Gallus gallus PDZ domain-containing protein (NUR2L)

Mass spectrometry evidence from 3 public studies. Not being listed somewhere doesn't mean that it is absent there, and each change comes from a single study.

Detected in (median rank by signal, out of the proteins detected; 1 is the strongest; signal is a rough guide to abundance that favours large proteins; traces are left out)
bursa of Fabricius (Gallus gallus with Reticuloendotheliosis virus) | #3000 of 5600 (1 study)
chondrogenic micromass culture | #3600 of 5900 (1 study)
midbrain | #3800 of 5800 (1 study)